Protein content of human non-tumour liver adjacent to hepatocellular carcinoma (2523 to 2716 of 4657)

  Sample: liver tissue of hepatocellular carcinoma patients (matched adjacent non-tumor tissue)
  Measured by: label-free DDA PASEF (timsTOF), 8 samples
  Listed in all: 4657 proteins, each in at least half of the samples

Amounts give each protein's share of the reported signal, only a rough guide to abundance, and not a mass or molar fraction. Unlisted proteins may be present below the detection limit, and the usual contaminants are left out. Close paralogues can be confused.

rank	gene	amount (ppm)	detected in
2523	TMEM214	21	8/8
2524	DHX30	21	8/8
2525	KIF21A	21	8/8
2526	SNX27	21	8/8
2527	MT-CO1	21	8/8
2528	HDHD2	21	8/8
2529	SNX12	21	8/8
2530	PSME4	20	8/8
2531	CHD4	20	8/8
2532	IDH3G	20	8/8
2533	SNAP29	20	8/8
2534	IGKV3D-11	20	7/8
2535	SELENOF	20	7/8
2536	QKI	20	8/8
2537	TAP2	20	8/8
2538	RAB8B	20	8/8
2539	PGLYRP2	20	8/8
2540	BIRC6	20	7/8
2541	IRGQ	20	8/8
2542	ZNF207	20	8/8
2543	HIP1	20	8/8
2544	GLUD2	20	8/8
2545	SLK	20	8/8
2546	TMED1	20	8/8
2547	HOOK1	20	8/8
2548	OPTN	20	8/8
2549	CMC1	20	7/8
2550	RBM14	20	8/8
2551	MRE11	20	8/8
2552	VPS45	20	8/8
2553	MPDZ	20	8/8
2554	COMTD1	20	8/8
2555	MTR	20	7/8
2556	SAE1	20	8/8
2557	TSFM	20	8/8
2558	DDC	20	8/8
2559	PLOD1	20	8/8
2560	ABCB6	20	8/8
2561	PPP4C	20	5/8
2562	DHRS7B	20	8/8
2563	ORM2	20	8/8
2564	RPA3	20	8/8
2565	ACTR1B	20	8/8
2566	TM7SF2	20	6/8
2567	TRNT1	20	8/8
2568	ATP6V1H	20	8/8
2569	GMFB	20	8/8
2570	SF3B5	20	8/8
2571	MPP1	20	8/8
2572	SNRNP40	20	8/8
2573	RPA2	20	8/8
2574	ADD3	20	8/8
2575	NCBP1	20	8/8
2576	ELP1	20	8/8
2577	PFDN6	20	8/8
2578	CLIC2	20	8/8
2579	NUP98	20	8/8
2580	TOP2B	20	8/8
2581	STAMBP	20	8/8
2582	NFKB1	20	8/8
2583	WDR11	20	8/8
2584	SUMO1	20	8/8
2585	ELMOD2	19	8/8
2586	HDDC3	19	8/8
2587	ADPRS	19	8/8
2588	SF1	19	8/8
2589	ADSS1	19	8/8
2590	CACNA2D1	19	8/8
2591	SRSF10	19	8/8
2592	TRRAP	19	4/8
2593	PDCD5	19	8/8
2594	TIAL1	19	8/8
2595	PAFAH2	19	8/8
2596	ERC1	19	8/8
2597	PPP1R12A	19	8/8
2598	TM9SF3	19	8/8
2599	MTX2	19	8/8
2600	EMC2	19	8/8
2601	WASHC4	19	8/8
2602	IFIT2	19	8/8
2603	SERPINA4	19	8/8
2604	SNX4	19	8/8
2605	MGAT1	19	8/8
2606	GHDC	19	8/8
2607	AAMDC	19	8/8
2608	SIGMAR1	19	8/8
2609	SCRN3	19	8/8
2610	INSR	19	8/8
2611	MYL9	19	8/8
2612	CUL4B	19	8/8
2613	CYP4F3	19	8/8
2614	SLC19A3	19	8/8
2615	GAS2	19	8/8
2616	OSGEP	19	8/8
2617	DNAJB9	19	7/8
2618	CLPTM1L	19	8/8
2619	IFI35	19	8/8
2620	SMAD2	19	6/8
2621	IDNK	19	8/8
2622	BZW2	19	8/8
2623	HSP90AB4P	19	6/8
2624	NUBP1	19	7/8
2625	SERPINA5	19	8/8
2626	CNPY3	19	8/8
2627	NCKAP1L	19	8/8
2628	SLC30A1	19	8/8
2629	SERPINA6	19	8/8
2630	MOB1A	19	8/8
2631	NT5C2	19	8/8
2632	ADPGK	19	8/8
2633	PAIP1	18	8/8
2634	FUNDC2	18	8/8
2635	ACSM1	18	8/8
2636	ABCD1	18	8/8
2637	DDO	18	8/8
2638	DIS3	18	8/8
2639	COL6A6	18	6/8
2640	NCK1	18	8/8
2641	TK2	18	8/8
2642	RDH14	18	8/8
2643	PYCR3	18	8/8
2644	BCLAF1	18	8/8
2645	NDUFA3	18	8/8
2646	SYNGR2	18	8/8
2647	NUDT16	18	8/8
2648	EPS8	18	8/8
2649	PPP6C	18	8/8
2650	YKT6	18	8/8
2651	SNRPC	18	8/8
2652	AP3M1	18	8/8
2653	PFKP	18	8/8
2654	PTRHD1	18	8/8
2655	ANO6	18	8/8
2656	ABI1	18	8/8
2657	RABEP1	18	8/8
2658	UBE2D3	18	5/8
2659	SLC43A1	18	8/8
2660	EDF1	18	8/8
2661	SERPINF2	18	8/8
2662	SDS	18	8/8
2663	HTT	18	8/8
2664	RAB34	18	5/8
2665	LAMTOR2	18	8/8
2666	NUDT12	18	8/8
2667	GMFG	18	8/8
2668	NAA15	18	8/8
2669	LMCD1	18	8/8
2670	EIF2B4	18	8/8
2671	DFFA	18	8/8
2672	ENDOD1	18	8/8
2673	IGFBP7	18	8/8
2674	EPS15L1	18	8/8
2675	KYAT3	18	8/8
2676	KRAS	18	7/8
2677	NUP214	18	8/8
2678	BCAP29	18	8/8
2679	AGA	18	8/8
2680	HSPBP1	18	8/8
2681	MME	18	8/8
2682	PAWR	18	8/8
2683	LEMD2	18	8/8
2684	P3H1	18	8/8
2685	ABCC2	18	8/8
2686	ARHGAP35	18	8/8
2687	AZU1	18	8/8
2688	FABP4	18	8/8
2689	RRAS2	18	8/8
2690	H1-0	17	5/8
2691	PTK2	17	8/8
2692	ALG9	17	8/8
2693	C6orf120	17	8/8
2694	ARMCX3	17	8/8
2695	FBLIM1	17	7/8
2696	F7	17	8/8
2697	NADSYN1	17	8/8
2698	RAB4A	17	8/8
2699	PDCD10	17	8/8
2700	TGFB1I1	17	8/8
2701	TFAM	17	8/8
2702	GAR1	17	8/8
2703	FETUB	17	6/8
2704	KDELR1	17	8/8
2705	GCA	17	8/8
2706	ENGASE	17	6/8
2707	SEC11C	17	8/8
2708	MAIP1	17	8/8
2709	TIPRL	17	8/8
2710	MRPS22	17	8/8
2711	DCTD	17	8/8
2712	COPS8	17	8/8
2713	GNAI1	17	8/8
2714	CCAR1	17	8/8
2715	THYN1	17	8/8
2716	LPA	17	7/8